## Proteins of the femoral diaphysis of mice kept at artificial 1 g aboard the International Space Station (1 to 298 of 1195)

C57BL/6J mice were flown to the International Space Station and housed in the Japanese Kibo module on a centrifuge that produced artificial Earth gravity. This provides an in-flight control for mice kept in microgravity. After the mission, the shaft of the femur was digested with trypsin and analysed by data-independent acquisition mass spectrometry.

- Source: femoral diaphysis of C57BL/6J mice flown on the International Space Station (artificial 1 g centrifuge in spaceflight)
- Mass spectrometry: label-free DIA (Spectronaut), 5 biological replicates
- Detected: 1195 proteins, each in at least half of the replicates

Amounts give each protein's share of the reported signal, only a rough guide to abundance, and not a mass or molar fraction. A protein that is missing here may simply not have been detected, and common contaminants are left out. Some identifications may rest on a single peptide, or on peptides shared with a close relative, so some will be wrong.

Rank,Gene name,Accession,Name,Amount (ppm)
1,Ahsg,P29699,Alpha-2-HS-glycoprotein,250000
2,Apoa1,Q00623,Apolipoprotein A-I,86000
3,Hba,P01942,Hemoglobin subunit alpha,56000
4,Apoe,P08226,Apolipoprotein E,46000
5,Col1a1,P11087,Collagen alpha-1(I) chain,43000
6,Col1a2,Q01149,Collagen alpha-2(I) chain,41000
7,Hbb-b1,P02088,Hemoglobin subunit beta-1,35000
8,Alb,P07724,Albumin,25000
9,Serpinf1,P97298,Pigment epithelium-derived factor,25000
10,Sparc,P07214,SPARC,18000
11,Col11a2,Q64739,Collagen alpha-2(XI) chain,17000
12,Serpina1b,P22599,Alpha-1-antitrypsin 1-2,17000
13,Lum,P51885,Lumican,15000
14,Bgn,P28653,Biglycan,14000
15,H4c1,P62806,Histone H4,13000
16,Thbs1,P35441,Thrombospondin-1,13000
17,Ttr,P07309,Transthyretin,12000
18,F10,O88947,Coagulation factor X,9100
19,Hspg2,Q05793,Basement membrane-specific heparan sulfate proteoglycan core protein,8800
20,Macroh2a2,Q8CCK0,Core histone macro-H2A.2,7200
21,Vtn,P29788,Vitronectin,7000
22,Fmod,P50608,Fibromodulin,6600
23,Lox,P28301,Protein-lysine 6-oxidase,6100
24,Crp,P14847,C-reactive protein,6000
25,Clec3b,P43025,Tetranectin,5800
26,Ngp,O08692,Neutrophilic granule protein,5500
27,Dcn,P28654,Decorin,5000
28,Apoa4,P06728,Apolipoprotein A-IV,4300
29,Col11a1,Q61245,Collagen alpha-1(XI) chain,4100
30,S100a9,P31725,Protein S100-A9,3600
31,Serpina3k,P07759,Serine protease inhibitor A3K,3600
32,Col2a1,P28481,Collagen alpha-1(II) chain,3500
33,Ogn,Q62000,Mimecan,3400
34,Clec11a,O88200,C-type lectin domain family 11 member A,3100
35,Olfml3,Q8BK62,Olfactomedin-like protein 3,2900
36,Postn,Q62009,Periostin,2900
37,Proc,P33587,Vitamin K-dependent protein C,2800
38,Apoa2,P09813,Apolipoprotein A-II,2800
39,Pcolce,Q61398,Procollagen C-endopeptidase enhancer 1,2600
40,Ppia,P17742,Peptidyl-prolyl cis-trans isomerase A,2400
41,Chil3,O35744,Chitinase-like protein 3,2300
42,F2,P19221,Prothrombin,2200
43,Idh2,P54071,"Isocitrate dehydrogenase [NADP], mitochondrial",2200
44,Serpinc1,P32261,Antithrombin-III,2000
45,Fn1,P11276,Fibronectin,2000
46,Tf,Q921I1,Serotransferrin,2000
47,Habp2,Q8K0D2,Factor VII-activating protease,1900
48,Col12a1,Q60847,Collagen alpha-1(XII) chain,1900
49,Omd,O35103,Osteomodulin,1800
50,Chad,O55226,Chondroadherin,1800
51,Gapdh,P16858,Glyceraldehyde-3-phosphate dehydrogenase,1700
52,Igf1,P05017,Insulin-like growth factor 1,1700
53,Ltf,P08071,Lactotransferrin,1700
54,Vim,P20152,Vimentin,1700
55,Cthrc1,Q9D1D6,Collagen triple helix repeat-containing protein 1,1600
56,Rcn3,Q8BH97,Reticulocalbin-3,1600
57,Thbs2,Q03350,Thrombospondin-2,1600
58,B2m,P01887,Beta-2-microglobulin,1600
59,Acp5,Q05117,Tartrate-resistant acid phosphatase type 5,1500
60,Apcs,P12246,Serum amyloid P-component,1500
61,Clu,Q06890,Clusterin,1500
62,Nucb1,Q02819,Nucleobindin-1,1400
63,Ckm,P07310,Creatine kinase M-type,1300
64,Hapln1,Q9QUP5,Hyaluronan and proteoglycan link protein 1,1200
65,Apoc3,P33622,Apolipoprotein C-III,1200
66,Ftl1,P29391,Ferritin light chain 1,1200
67,Tpi1,P17751,Triosephosphate isomerase,1100
68,Eef1a1,P10126,Elongation factor 1-alpha 1,1000
69,Atp5f1b,P56480,"ATP synthase F(1) complex catalytic subunit beta, mitochondrial",1000
70,Prdx1,P35700,Peroxiredoxin-1,1000
71,Dpt,Q9QZZ6,Dermatopontin,1000
72,Col5a2,Q3U962,Collagen alpha-2(V) chain,1000
73,Psap,Q61207,Prosaposin,990
74,P3h4,Q8K2B0,Endoplasmic reticulum protein SC65,980
75,Ca3,P16015,Carbonic anhydrase 3,970
76,C9,P06683,Complement component C9,970
77,C1qb,P14106,Complement C1q subcomponent subunit B,950
78,Gpx3,P46412,Glutathione peroxidase 3,940
79,Sod1,P08228,Superoxide dismutase [Cu-Zn],910
80,Mup3,P04939,Major urinary protein 3,880
81,Gsn,P13020,Gelsolin,870
82,Hnrnpa2b1,O88569,Heterogeneous nuclear ribonucleoproteins A2/B1,850
83,Sh3d21,Q7TSG5,SH3 domain-containing protein 21,840
84,Serpinh1,P19324,Serpin H1,830
85,Htra1,Q9R118,Serine protease HTRA1,820
86,Hspa8,P63017,Heat shock cognate 71 kDa protein,810
87,Sost,Q99P68,Sclerostin,780
88,Mpo,P11247,Myeloperoxidase,780
89,Pkm,P52480,Pyruvate kinase PKM,770
90,Myl6,Q60605,Myosin light polypeptide 6,760
91,Serpina1d,Q00897,Alpha-1-antitrypsin 1-4,740
92,Pfn1,P62962,Profilin-1,730
93,Cfb,P04186,Complement factor B,720
94,Ppib,P24369,Peptidyl-prolyl cis-trans isomerase B,700
95,Ccl8,Q9Z121,C-C motif chemokine 8,700
96,Prelp,Q9JK53,Prolargin,680
97,Aldoa,P05064,Fructose-bisphosphate aldolase A,680
98,Lyz2,P08905,Lysozyme C-2,680
99,Hpx,Q91X72,Hemopexin,670
100,Kazald1,Q8BJ66,Kazal-type serine protease inhibitor domain-containing protein 1,670
101,Spp1,P10923,Osteopontin,660
102,S100a10,P08207,Protein S100-A10,660
103,Col5a1,O88207,Collagen alpha-1(V) chain,640
104,Rnase4,Q9JJH1,Ribonuclease 4,630
105,Nme2,Q01768,Nucleoside diphosphate kinase B,630
106,Anxa2,P07356,Annexin A2,600
107,Atp5f1a,Q03265,"ATP synthase F(1) complex subunit alpha, mitochondrial",590
108,Eno1,P17182,Alpha-enolase,590
109,Hspa5,P20029,Endoplasmic reticulum chaperone BiP,570
110,Mmp2,P33434,72 kDa type IV collagenase,570
111,C1qa,P98086,Complement C1q subcomponent subunit A,570
112,Cdk1,P11440,Cyclin-dependent kinase 1,560
113,Chgb,P16014,Secretogranin-1,560
114,Srpx2,Q8R054,Sushi repeat-containing protein SRPX2,550
115,Apoc1,P34928,Apolipoprotein C-I,550
116,Apoh,Q01339,Beta-2-glycoprotein 1,540
117,Gc,P21614,Vitamin D-binding protein,540
118,Mdh2,P08249,"Malate dehydrogenase, mitochondrial",530
119,Lgals1,P16045,Galectin-1,520
120,Lcn2,P11672,Neutrophil gelatinase-associated lipocalin,520
121,Acan,Q61282,Aggrecan core protein,500
122,Ca1,P13634,Carbonic anhydrase 1,490
123,Mfge8,P21956,Lactadherin,490
124,Tmsb4x,P20065,Thymosin beta-4,470
125,Loxl2,P58022,Lysyl oxidase homolog 2,460
126,Apoc2,Q05020,Apolipoprotein C-II,450
127,Igfbp5,Q07079,Insulin-like growth factor-binding protein 5,430
128,Dkk3,Q9QUN9,Dickkopf-related protein 3,430
129,Arhgdia,Q99PT1,Rho GDP-dissociation inhibitor 1,430
130,Prdx5,P99029,"Peroxiredoxin-5, mitochondrial",420
131,C1qc,Q02105,Complement C1q subcomponent subunit C,420
132,H1-4,P43274,Histone H1.4,420
133,Grn,P28798,Progranulin,420
134,Tgfb1,P04202,Transforming growth factor beta-1 proprotein,420
135,Adipoq,Q60994,Adiponectin,420
136,Mup2,P11589,Major urinary protein 2,410
137,Mgp,P19788,Matrix Gla protein,400
138,P4hb,P09103,Protein disulfide-isomerase,400
139,Park7,Q99LX0,Parkinson disease protein 7 homolog,400
140,Cfl1,P18760,Cofilin-1,400
141,Ca2,P00920,Carbonic anhydrase 2,400
142,Tubb5,P99024,Tubulin beta-5 chain,400
143,Nbl1,Q61477,Neuroblastoma suppressor of tumorigenicity 1,400
144,Tagln2,Q9WVA4,Transgelin-2,400
145,Mif,P34884,Macrophage migration inhibitory factor,390
146,Lmnb2,P21619,Lamin-B2,380
147,Pebp1,P70296,Phosphatidylethanolamine-binding protein 1,380
148,Ctsb,P10605,Cathepsin B,370
149,Cgref1,Q8R1U2,Cell growth regulator with EF hand domain protein 1,370
150,Ces1c,P23953,Carboxylesterase 1C,360
151,Aspn,Q99MQ4,Asporin,360
152,Fabp3,P11404,"Fatty acid-binding protein, heart",350
153,Mmp9,P41245,Matrix metalloproteinase-9,350
154,Sri,Q6P069,Sorcin,350
155,Elane,Q3UP87,Neutrophil elastase,350
156,Fhl1,P97447,Four and a half LIM domains protein 1,340
157,Coro1a,O89053,Coronin-1A,340
158,Serpind1,P49182,Heparin cofactor 2,340
159,Prdx2,Q61171,Peroxiredoxin-2,330
160,Tkt,P40142,Transketolase,330
161,Rpsa,P14206,Small ribosomal subunit protein uS2,330
162,Mmp14,P53690,Matrix metalloproteinase-14,320
163,Mdh1,P14152,"Malate dehydrogenase, cytoplasmic",310
164,Plg,P20918,Plasminogen,310
165,Sdf4,Q61112,45 kDa calcium-binding protein,310
166,Lrrc17,Q9CXD9,Leucine-rich repeat-containing protein 17,300
167,Col3a1,P08121,Collagen alpha-1(III) chain,300
168,Kera,O35367,Keratocan,290
169,Ran,P62827,GTP-binding nuclear protein Ran,290
170,Lcp1,Q61233,Plastin-2,290
171,Igf2,P09535,Insulin-like growth factor 2,280
172,Ighg2b,P01867,Immunoglobulin heavy constant gamma 2B,280
173,Ak1,Q9R0Y5,Adenylate kinase isoenzyme 1,280
174,Kng1,O08677,Kininogen-1,280
175,Nid1,P10493,Nidogen-1,270
176,Anxa1,P10107,Annexin A1,270
177,Tnc,Q80YX1,Tenascin,270
178,Txn,P10639,Thioredoxin,270
179,Spp2,Q8K1I3,Secreted phosphoprotein 24,270
180,Fabp4,P04117,"Fatty acid-binding protein, adipocyte",260
181,Pgk1,P09411,Phosphoglycerate kinase 1,260
182,Pdia3,P27773,Protein disulfide-isomerase A3,260
183,Hrg,Q9ESB3,Histidine-rich glycoprotein,250
184,Gpx1,P11352,Glutathione peroxidase 1,250
185,Eno3,P21550,Beta-enolase,250
186,Alpl,P09242,"Alkaline phosphatase, tissue-nonspecific isozyme",250
187,Igfbp4,P47879,Insulin-like growth factor-binding protein 4,240
188,Rack1,P68040,Small ribosomal subunit protein RACK1,240
189,Aldh2,P47738,"Aldehyde dehydrogenase, mitochondrial",230
190,Mmp13,P33435,Collagenase 3,230
191,Serpine2,Q07235,Glia-derived nexin,230
192,Kif13a,Q9EQW7,Kinesin-like protein KIF13A,230
193,Cfl2,P45591,Cofilin-2,230
194,Ear1,P97426,Eosinophil cationic protein 1,230
195,Tgfb2,P27090,Transforming growth factor beta-2 proprotein,230
196,Lasp1,Q61792,LIM and SH3 domain protein 1,230
197,Ctsd,P18242,Cathepsin D,220
198,Sh3bgrl,Q9JJU8,Adapter Sh3bgrl,220
199,Proz,Q9CQW3,Vitamin K-dependent protein Z,220
200,Hnrnpk,P61979,Heterogeneous nuclear ribonucleoprotein K,220
201,Myl11,P97457,Myosin regulatory light chain 11,220
202,Ambp,Q07456,Protein AMBP,210
203,Camp,P51437,Cathelicidin antimicrobial peptide,210
204,Gnb2,P62880,Guanine nucleotide-binding protein G(I)/G(S)/G(T) subunit beta-2,210
205,Ckb,Q04447,Creatine kinase B-type,210
206,Lmnb1,P14733,Lamin-B1,200
207,Ear2,P97425,Eosinophil cationic protein 2,200
208,Myl1,P05977,"Myosin light chain 1/3, skeletal muscle isoform",200
209,F9,P16294,Coagulation factor IX,200
210,Ywhaz,P63101,14-3-3 protein zeta/delta,200
211,Blvrb,Q923D2,Flavin reductase (NADPH),200
212,Prdx6,O08709,Peroxiredoxin-6,200
213,Basp1,Q91XV3,Brain acid soluble protein 1,200
214,Hnrnpa3,Q8BG05,Heterogeneous nuclear ribonucleoprotein A3,200
215,Ctsg,P28293,Cathepsin G,200
216,Col15a1,O35206,Collagen alpha-1(XV) chain,200
217,Npc2,Q9Z0J0,NPC intracellular cholesterol transporter 2,200
218,Ywhab,Q9CQV8,14-3-3 protein beta/alpha,200
219,Timp2,P25785,Metalloproteinase inhibitor 2,200
220,Crtap,Q9CYD3,Cartilage-associated protein,190
221,Cnmd,Q9Z1F6,Leukocyte cell-derived chemotaxin 1,190
222,Hspe1,Q64433,"10 kDa heat shock protein, mitochondrial",190
223,Cap1,P40124,Adenylyl cyclase-associated protein 1,180
224,Bmp1,P98063,Bone morphogenetic protein 1,180
225,C3,P01027,Complement C3,180
226,Cfh,P06909,Complement factor H,170
227,Tmem121,Q80XA0,Transmembrane protein 121,170
228,Hspd1,P63038,"60 kDa heat shock protein, mitochondrial",170
229,Arpc3,Q9JM76,Actin-related protein 2/3 complex subunit 3,170
230,Mb,P04247,Myoglobin,170
231,Ldha,P06151,L-lactate dehydrogenase A chain,160
232,Col6a1,Q04857,Collagen alpha-1(VI) chain,160
233,Isyna1,Q9JHU9,Inositol-3-phosphate synthase 1,160
234,Tuba1b,P05213,Tubulin alpha-1B chain,160
235,Fabp5,Q05816,Fatty acid-binding protein 5,160
236,Fth1,P09528,Ferritin heavy chain,150
237,Sparcl1,P70663,SPARC-like protein 1,150
238,Ctsz,Q9WUU7,Cathepsin Z,150
239,App,P12023,Amyloid-beta precursor protein,150
240,Pglyrp1,O88593,Peptidoglycan recognition protein 1,150
241,Mki67,E9PVX6,Proliferation marker protein Ki-67,150
242,Retn,Q99P87,Resistin,150
243,Itih2,Q61703,Inter-alpha-trypsin inhibitor heavy chain H2,150
244,Cpe,Q00493,Carboxypeptidase E,140
245,Matn1,P51942,Matrilin-1,140
246,Tnmd,Q9EP64,Tenomodulin,140
247,Itih4,A6X935,"Inter alpha-trypsin inhibitor, heavy chain 4",140
248,Cotl1,Q9CQI6,Coactosin-like protein,140
249,Rbp4,Q00724,Retinol-binding protein 4,140
250,Dpysl3,Q62188,Dihydropyrimidinase-related protein 3,140
251,Chga,P26339,Chromogranin-A,130
252,Banf1,O54962,Barrier-to-autointegration factor,130
253,Hnrnpm,Q9D0E1,Heterogeneous nuclear ribonucleoprotein M,130
254,Tpm1,P58771,Tropomyosin alpha-1 chain,130
255,Taldo1,Q93092,Transaldolase,130
256,Srpx,Q9R0M3,Sushi-repeat-containing protein SRPX,130
257,Ndrg1,Q62433,Protein NDRG1,130
258,Acat1,Q8QZT1,"Acetyl-CoA acetyltransferase, mitochondrial",130
259,Lmna,P48678,Prelamin-A/C,130
260,Flna,Q8BTM8,Filamin-A,130
261,Mstn,O08689,Growth/differentiation factor 8,130
262,Tnn,Q80Z71,Tenascin-N,130
263,Rpl11,Q9CXW4,Large ribosomal subunit protein uL5,130
264,Rps3,P62908,Small ribosomal subunit protein uS3,130
265,Calu,O35887,Calumenin,130
266,Gstp1,P19157,Glutathione S-transferase P 1,120
267,Hamp,Q9EQ21,Hepcidin,120
268,Calr,P14211,Calreticulin,120
269,Pls3,Q99K51,Plastin-3,120
270,Glo1,Q9CPU0,Lactoylglutathione lyase,120
271,Pros1,Q08761,Vitamin K-dependent protein S,120
272,Hp,Q61646,Haptoglobin,120
273,H1-5,P43276,Histone H1.5,120
274,Pzp,Q61838,Pregnancy zone protein,110
275,Cnpy2,Q9QXT0,Protein canopy homolog 2,110
276,Rbm3,O89086,RNA-binding protein 3,110
277,Atp5po,Q9DB20,"ATP synthase peripheral stalk subunit OSCP, mitochondrial",110
278,Efhd2,Q9D8Y0,EF-hand domain-containing protein D2,110
279,Ddx17,Q501J6,Probable ATP-dependent RNA helicase DDX17,110
280,Hnrnph1,O35737,Heterogeneous nuclear ribonucleoprotein H,110
281,Dpysl2,O08553,Dihydropyrimidinase-related protein 2,110
282,S100a8,P27005,Protein S100-A8,110
283,Pcbp1,P60335,Poly(rC)-binding protein 1,110
284,Aebp1,Q640N1,Adipocyte enhancer-binding protein 1,110
285,Loxl4,Q924C6,Lysyl oxidase homolog 4,110
286,Hnrnpc,Q9Z204,Heterogeneous nuclear ribonucleoproteins C1/C2,100
287,Gstm1,P10649,Glutathione S-transferase Mu 1,100
288,Serpine1,P22777,Plasminogen activator inhibitor 1,100
289,Ppic,P30412,Peptidyl-prolyl cis-trans isomerase C,100
290,Elavl1,P70372,ELAV-like protein 1,99
291,Rps21,Q9CQR2,Small ribosomal subunit protein eS21,98
292,Anxa5,P48036,Annexin A5,97
293,Atp5pf,P97450,"ATP synthase peripheral stalk subunit F6, mitochondrial",97
294,Phb1,P67778,Prohibitin 1,97
295,Ywhae,P62259,14-3-3 protein epsilon,96
296,Eif5a,P63242,Eukaryotic translation initiation factor 5A-1,96
297,Dmp1,O55188,Dentin matrix acidic phosphoprotein 1,95
298,Pgam1,Q9DBJ1,Phosphoglycerate mutase 1,95

The top of the list combines type I collagen and small leucine-rich proteoglycans (lumican, biglycan, fibromodulin, decorin) with circulating proteins that bind bone mineral, led by fetuin-A and apolipoproteins. Haemoglobin and marrow granulocyte proteins (Ngp, S100-A9, Chil3) show that blood and marrow contribute to the sample.